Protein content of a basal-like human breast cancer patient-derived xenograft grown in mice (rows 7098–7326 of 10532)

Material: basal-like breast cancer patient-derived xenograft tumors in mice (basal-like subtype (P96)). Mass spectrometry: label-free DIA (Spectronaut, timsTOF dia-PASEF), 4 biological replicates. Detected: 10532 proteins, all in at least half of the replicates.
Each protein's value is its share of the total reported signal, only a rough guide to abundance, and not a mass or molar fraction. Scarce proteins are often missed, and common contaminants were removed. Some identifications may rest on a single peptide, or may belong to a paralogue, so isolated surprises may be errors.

rank	gene_name	matched_species	abundance (ppm)	found_in
7098	FOXO3	Homo sapiens	6.2	4/4
7099	Synj1	Mus musculus	6.2	4/4
7100	FIRRM	Homo sapiens	6.2	4/4
7101	GIGYF1	Homo sapiens	6.2	4/4
7102	Pawr	Mus musculus	6.2	4/4
7103	P3h4	Mus musculus	6.2	4/4
7104	SPIRE1	Homo sapiens	6.2	4/4
7105	AGTRAP	Homo sapiens	6.2	4/4
7106	ELF5	Homo sapiens	6.2	4/4
7107	SC5D	Homo sapiens	6.2	4/4
7108	EXTL2	Homo sapiens	6.2	4/4
7109	Irak4	Mus musculus	6.2	4/4
7110	Tatdn3	Mus musculus	6.1	4/4
7111	MSL1	Homo sapiens	6.1	4/4
7112	ALG14	Homo sapiens	6.1	4/4
7113	TRABD	Homo sapiens	6.1	4/4
7114	Cad	Mus musculus	6.1	4/4
7115	Mrpl12	Mus musculus	6.1	4/4
7116	AIRIM	Homo sapiens	6.1	4/4
7117	RNF115	Homo sapiens	6.1	4/4
7118	Hnrnph1	Mus musculus	6.1	4/4
7119	Khdrbs1	Mus musculus	6.1	4/4
7120	C1GALT1	Homo sapiens	6.1	4/4
7121	PKP1	Homo sapiens	6.1	4/4
7122	NME6	Homo sapiens	6.1	4/4
7123	LPIN2	Homo sapiens	6.1	4/4
7124	VPS37B	Homo sapiens	6.1	4/4
7125	Ilf3	Mus musculus	6.1	4/4
7126	NMRK1	Homo sapiens	6.1	4/4
7127	Ptk2b	Mus musculus	6.1	4/4
7128	Exosc7	Mus musculus	6.1	4/4
7129	Lonp1	Mus musculus	6.1	4/4
7130	Jpt1	Mus musculus	6.1	4/4
7131	GPAM	Homo sapiens	6.1	4/4
7132	BRD8	Homo sapiens	6.1	4/4
7133	Fam114a2	Mus musculus	6.1	4/4
7134	Galns	Mus musculus	6.1	4/4
7135	TNFSF13	Homo sapiens	6.1	4/4
7136	OFD1	Homo sapiens	6.1	4/4
7137	Cdk6	Mus musculus	6.1	4/4
7138	MID1IP1	Homo sapiens	6.1	4/4
7139	TRUB2	Homo sapiens	6.1	4/4
7140	WASHC2A	Homo sapiens	6.1	4/4
7141	MAST2	Homo sapiens	6.1	4/4
7142	DCAF16	Homo sapiens	6.1	4/4
7143	Cryzl1	Mus musculus	6.1	4/4
7144	BCAS1	Homo sapiens	6.1	3/4
7145	Arhgap29	Mus musculus	6.1	4/4
7146	Nckap1l	Mus musculus	6.1	4/4
7147	PIAS4	Homo sapiens	6.1	4/4
7148	ENTPD6	Homo sapiens	6.1	4/4
7149	Spryd4	Mus musculus	6	4/4
7150	AKR7A3	Homo sapiens	6	4/4
7151	FKBP5	Homo sapiens	6	4/4
7152	UTP11	Homo sapiens	6	4/4
7153	Uaca	Mus musculus	6	4/4
7154	LPAR2	Homo sapiens	6	4/4
7155	Mtif2	Mus musculus	6	4/4
7156	USP42	Homo sapiens	6	4/4
7157	ALKBH3	Homo sapiens	6	4/4
7158	PIGN	Homo sapiens	6	4/4
7159	ZNF219	Homo sapiens	6	4/4
7160	Gmps	Mus musculus	6	4/4
7161	Dglucy	Mus musculus	6	4/4
7162	Sub1	Mus musculus	6	4/4
7163	Hagh	Mus musculus	6	4/4
7164	SIPA1L2	Homo sapiens	6	4/4
7165	DIP2C	Homo sapiens	6	4/4
7166	RSPRY1	Homo sapiens	6	4/4
7167	XPA	Homo sapiens	6	4/4
7168	FSAF1	Homo sapiens	6	4/4
7169	TACC3	Homo sapiens	6	4/4
7170	CCDC127	Homo sapiens	6	4/4
7171	Snx17	Mus musculus	6	4/4
7172	NEDD4	Homo sapiens	6	4/4
7173	Srrm2	Mus musculus	6	4/4
7174	MEN1	Homo sapiens	6	4/4
7175	Ranbp3	Mus musculus	6	4/4
7176	Plac8	Mus musculus	6	4/4
7177	Necap2	Mus musculus	6	4/4
7178	CDC20	Homo sapiens	6	4/4
7179	Aif1	Mus musculus	6	4/4
7180	ZNF146	Homo sapiens	6	4/4
7181	SRCIN1	Homo sapiens	6	4/4
7182	Psmb2	Mus musculus	6	4/4
7183	Hmgn5	Mus musculus	6	4/4
7184	Mthfd1l	Mus musculus	6	4/4
7185	SLC25A36	Homo sapiens	5.9	4/4
7186	Rnf31	Mus musculus	5.9	4/4
7187	SSBP4	Homo sapiens	5.9	4/4
7188	TDRKH	Homo sapiens	5.9	4/4
7189	Hdgf	Mus musculus	5.9	4/4
7190	Nnt	Mus musculus	5.9	4/4
7191	GMNN	Homo sapiens	5.9	4/4
7192	Top1	Mus musculus	5.9	4/4
7193	Eif3b	Mus musculus	5.9	4/4
7194	CALCOCO2	Homo sapiens	5.9	4/4
7195	MALT1	Homo sapiens	5.9	4/4
7196	Stat2	Mus musculus	5.9	4/4
7197	TTF2	Homo sapiens	5.9	4/4
7198	PIGQ	Homo sapiens	5.9	4/4
7199	Col7a1	Mus musculus	5.9	4/4
7200	Taf1	Mus musculus	5.9	4/4
7201	ECT2	Homo sapiens	5.9	4/4
7202	ZNF593	Homo sapiens	5.9	4/4
7203	Sord	Mus musculus	5.9	4/4
7204	ACSS1	Homo sapiens	5.9	4/4
7205	SLC30A7	Homo sapiens	5.9	4/4
7206	CKAP2	Homo sapiens	5.9	4/4
7207	Rae1	Mus musculus	5.9	4/4
7208	Bcat1	Mus musculus	5.9	4/4
7209	SLC25A17	Homo sapiens	5.9	4/4
7210	ALS2	Homo sapiens	5.9	4/4
7211	Oplah	Mus musculus	5.8	4/4
7212	Etfdh	Mus musculus	5.8	4/4
7213	USP13	Homo sapiens	5.8	4/4
7214	Hpcal1	Mus musculus	5.8	4/4
7215	MBD1	Homo sapiens	5.8	4/4
7216	EPC1	Homo sapiens	5.8	4/4
7217	Cops8	Mus musculus	5.8	4/4
7218	Fis1	Mus musculus	5.8	4/4
7219	Eif3h	Mus musculus	5.8	4/4
7220	Csnk2a2	Mus musculus	5.8	4/4
7221	TMEM128	Homo sapiens	5.8	4/4
7222	C9orf50	Homo sapiens	5.8	4/4
7223	Eif4b	Mus musculus	5.8	4/4
7224	RFXAP	Homo sapiens	5.8	4/4
7225	Sp100	Mus musculus	5.8	4/4
7226	DOCK5	Homo sapiens	5.8	4/4
7227	MICOS13	Homo sapiens	5.8	4/4
7228	Eps15l1	Mus musculus	5.8	4/4
7229	Wls	Mus musculus	5.8	4/4
7230	F9	Mus musculus	5.8	4/4
7231	QNG1	Homo sapiens	5.8	4/4
7232	USP54	Homo sapiens	5.8	4/4
7233	CCDC83	Homo sapiens	5.8	4/4
7234	SENP2	Homo sapiens	5.8	4/4
7235	Ino80	Mus musculus	5.8	4/4
7236	Prrc2c	Mus musculus	5.8	4/4
7237	SP3	Homo sapiens	5.8	4/4
7238	Hdgfl2	Mus musculus	5.8	4/4
7239	CPAMD8	Homo sapiens	5.8	4/4
7240	SH3RF1	Homo sapiens	5.8	4/4
7241	RAPGEF1	Homo sapiens	5.8	4/4
7242	Farsb	Mus musculus	5.8	4/4
7243	Cd200	Mus musculus	5.7	4/4
7244	C8a	Mus musculus	5.7	4/4
7245	STX18	Homo sapiens	5.7	4/4
7246	PRPS1L1	Homo sapiens	5.7	4/4
7247	Apoc2	Mus musculus	5.7	4/4
7248	DENND11	Homo sapiens	5.7	4/4
7249	PCDHGB5	Homo sapiens	5.7	4/4
7250	Zbtb8os	Mus musculus	5.7	4/4
7251	GTF2H3	Homo sapiens	5.7	4/4
7252	Nexn	Mus musculus	5.7	4/4
7253	SCGN	Homo sapiens	5.7	3/4
7254	DHX33	Homo sapiens	5.7	4/4
7255	Ifit3	Mus musculus	5.7	4/4
7256	Ctnna1	Mus musculus	5.7	4/4
7257	OPA3	Homo sapiens	5.7	4/4
7258	Akr1b7	Mus musculus	5.7	3/4
7259	SPECC1	Homo sapiens	5.7	4/4
7260	ATE1	Homo sapiens	5.7	4/4
7261	Cmpk2	Mus musculus	5.7	4/4
7262	PIGBOS1	Homo sapiens	5.7	4/4
7263	MUL1	Homo sapiens	5.7	4/4
7264	TSNARE1	Homo sapiens	5.7	4/4
7265	Pgm2l1	Mus musculus	5.7	4/4
7266	C3	Homo sapiens	5.7	4/4
7267	Rpa2	Mus musculus	5.7	4/4
7268	CLGN	Homo sapiens	5.7	3/4
7269	DCP1B	Homo sapiens	5.7	4/4
7270	RHBDF1	Homo sapiens	5.7	4/4
7271	Sarg	Mus musculus	5.7	4/4
7272	Gmip	Mus musculus	5.7	4/4
7273	AIFM2	Homo sapiens	5.7	4/4
7274	Rad23b	Mus musculus	5.7	4/4
7275	CIZ1	Homo sapiens	5.6	4/4
7276	GBP2	Homo sapiens	5.6	4/4
7277	Cnn3	Mus musculus	5.6	4/4
7278	Plcd1	Mus musculus	5.6	4/4
7279	ARHGEF37	Homo sapiens	5.6	4/4
7280	Adap2	Mus musculus	5.6	4/4
7281	Pfkfb2	Mus musculus	5.6	4/4
7282	ARL6	Homo sapiens	5.6	4/4
7283	RPS19BP1	Homo sapiens	5.6	4/4
7284	C15orf40	Homo sapiens	5.6	4/4
7285	ANKRD54	Homo sapiens	5.6	4/4
7286	LRRIQ3	Homo sapiens	5.6	4/4
7287	NRDE2	Homo sapiens	5.6	4/4
7288	FANCD2	Homo sapiens	5.6	4/4
7289	Setd7	Mus musculus	5.6	4/4
7290	HYI	Homo sapiens	5.6	4/4
7291	TMEM120A	Homo sapiens	5.6	4/4
7292	DPY19L4	Homo sapiens	5.6	4/4
7293	Arfgap3	Mus musculus	5.6	4/4
7294	RASA2	Homo sapiens	5.6	4/4
7295	CT83	Homo sapiens	5.6	4/4
7296	SCNM1	Homo sapiens	5.6	4/4
7297	Tnpo1	Mus musculus	5.6	4/4
7298	Phb1	Mus musculus	5.6	4/4
7299	WDR47	Homo sapiens	5.6	4/4
7300	PPP1R13B	Homo sapiens	5.6	4/4
7301	MAN2B2	Homo sapiens	5.6	4/4
7302	MRM1	Homo sapiens	5.6	4/4
7303	CHMP6	Homo sapiens	5.6	4/4
7304	Lsm4	Mus musculus	5.6	3/4
7305	Tnn	Mus musculus	5.6	4/4
7306	ST3GAL1	Homo sapiens	5.6	4/4
7307	IFT22	Homo sapiens	5.6	4/4
7308	Mbl1	Mus musculus	5.6	4/4
7309	RtcA	Mus musculus	5.6	4/4
7310	MRTFA	Homo sapiens	5.6	4/4
7311	Serbp1	Mus musculus	5.5	4/4
7312	UVRAG	Homo sapiens	5.5	4/4
7313	Papss2	Mus musculus	5.5	4/4
7314	Clasp2	Mus musculus	5.5	4/4
7315	EXOG	Homo sapiens	5.5	4/4
7316	Nae1	Mus musculus	5.5	4/4
7317	KMO	Homo sapiens	5.5	4/4
7318	Gmpr2	Mus musculus	5.5	4/4
7319	TIMP2	Homo sapiens	5.5	4/4
7320	ACTR3B	Homo sapiens	5.5	4/4
7321	Hspa14	Mus musculus	5.5	4/4
7322	Abi3	Mus musculus	5.5	4/4
7323	Aldh1l1	Mus musculus	5.5	4/4
7324	Cpxm2	Mus musculus	5.5	4/4
7325	STK32C	Homo sapiens	5.5	4/4
7326	DHRSX	Homo sapiens	5.5	4/4